## Polar metabolites in human bile duct cancer (cholangiocarcinoma) cell lines (HILIC LC-MS)

Cholangiocarcinoma cell lines, derived from cancers of the bile duct epithelium, were grown as adherent cultures in RPMI 1640 with fetal serum. Cells were washed with cold saline, extracted with 80% methanol, and polar metabolites were measured by targeted HILIC LC-MS on a triple-quadrupole instrument in positive mode. Each replicate is a separate line.

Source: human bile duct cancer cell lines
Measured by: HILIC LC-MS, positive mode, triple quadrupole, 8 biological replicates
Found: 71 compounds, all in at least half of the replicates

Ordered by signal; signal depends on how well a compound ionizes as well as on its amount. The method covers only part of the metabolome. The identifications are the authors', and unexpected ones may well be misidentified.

{"Molecule": "Proline", "Found in": "8/8"}
{"Molecule": "Isoleucine", "Found in": "8/8"}
{"Molecule": "Betaine", "Found in": "8/8"}
{"Molecule": "Leucine", "Found in": "8/8"}
{"Molecule": "Arginine", "Found in": "8/8"}
{"Molecule": "Creatine", "Found in": "8/8"}
{"Molecule": "CAR 2:0", "Found in": "8/8"}
{"Molecule": "Choline", "Found in": "8/8"}
{"Molecule": "Glutamine", "Found in": "8/8"}
{"Molecule": "Phenylalanine", "Found in": "8/8"}
{"Molecule": "1-Methylnicotinamide", "Found in": "8/8"}
{"Molecule": "Glutamic acid", "Found in": "8/8"}
{"Molecule": "Thiamine", "Found in": "8/8"}
{"Molecule": "Histidine", "Found in": "8/8"}
{"Molecule": "Putrescine", "Found in": "8/8"}
{"Molecule": "Glycerophosphocholine", "Found in": "8/8"}
{"Molecule": "Gamma-butyrobetaine", "Found in": "8/8"}
{"Molecule": "Carnitine", "Found in": "8/8"}
{"Molecule": "Creatinine", "Found in": "8/8"}
{"Molecule": "Valine", "Found in": "8/8"}
{"Molecule": "CAR 3:0", "Found in": "8/8"}
{"Molecule": "Asparagine", "Found in": "8/8"}
{"Molecule": "Pyroglutamic acid", "Found in": "8/8"}
{"Molecule": "Lysine", "Found in": "8/8"}
{"Molecule": "Hydroxyproline", "Found in": "8/8"}
{"Molecule": "Valerylcarnitine or Isovalerylcarnitine or 2-Methylbutyroylcarnitine", "Found in": "8/8"}
{"Molecule": "Taurine", "Found in": "8/8"}
{"Molecule": "Ornithine", "Found in": "8/8"}
{"Molecule": "Butyrylcarnitine or Isobutyrylcarnitine", "Found in": "8/8"}
{"Molecule": "Alanine", "Found in": "8/8"}
{"Molecule": "Tryptophan", "Found in": "8/8"}
{"Molecule": "Aspartic acid", "Found in": "8/8"}
{"Molecule": "Methionine", "Found in": "8/8"}
{"Molecule": "Symmetric dimethylarginine or Asymmetric dimethylarginine", "Found in": "8/8"}
{"Molecule": "Threonine", "Found in": "8/8"}
{"Molecule": "Nicotinamide", "Found in": "8/8"}
{"Molecule": "Serine", "Found in": "8/8"}
{"Molecule": "Tyrosine", "Found in": "8/8"}
{"Molecule": "GABA", "Found in": "8/8"}
{"Molecule": "Allantoin", "Found in": "8/8"}
{"Molecule": "Dimethylglycine", "Found in": "8/8"}
{"Molecule": "beta-Alanine", "Found in": "8/8"}
{"Molecule": "CAR 16:0", "Found in": "8/8"}
{"Molecule": "Carnosine", "Found in": "8/8"}
{"Molecule": "Methionine sulfoxide", "Found in": "8/8"}
{"Molecule": "Adenosine", "Found in": "8/8"}
{"Molecule": "CAR 3:0;DC", "Found in": "8/8"}
{"Molecule": "Citrulline", "Found in": "8/8"}
{"Molecule": "N-Carbamoyl-beta-alanine", "Found in": "8/8"}
{"Molecule": "NMMA", "Found in": "8/8"}
{"Molecule": "CAR 18:1", "Found in": "8/8"}
{"Molecule": "CAR 6:0", "Found in": "8/8"}
{"Molecule": "Kynurenic acid", "Found in": "8/8"}
{"Molecule": "CAR 14:0", "Found in": "8/8"}
{"Molecule": "Xanthosine", "Found in": "8/8"}
{"Molecule": "Glycine", "Found in": "8/8"}
{"Molecule": "CAR 18:0", "Found in": "8/8"}
{"Molecule": "Anthranilic acid", "Found in": "8/8"}
{"Molecule": "2'-Deoxyadenosine", "Found in": "8/8"}
{"Molecule": "CAR 12:0", "Found in": "8/8"}
{"Molecule": "Thymidine", "Found in": "8/8"}
{"Molecule": "Sarcosine", "Found in": "6/8"}
{"Molecule": "Hexose", "Found in": "7/8"}
{"Molecule": "Homocysteine", "Found in": "6/8"}
{"Molecule": "Serotonin", "Found in": "7/8"}
{"Molecule": "S-Adenosylhomocysteine", "Found in": "8/8"}
{"Molecule": "Acetylglycine", "Found in": "8/8"}
{"Molecule": "Heptanoylcarnitine", "Found in": "8/8"}
{"Molecule": "Anserine", "Found in": "8/8"}
{"Molecule": "5-Hydroxyindoleacetic acid", "Found in": "7/8"}
{"Molecule": "CAR 20:4", "Found in": "7/8"}

Proline leads, followed by isoleucine, betaine, leucine and arginine. 1-Methylnicotinamide, the product of nicotinamide N-methyltransferase, gives a strong signal here, above nicotinamide itself. This enzyme is highly expressed in many carcinomas.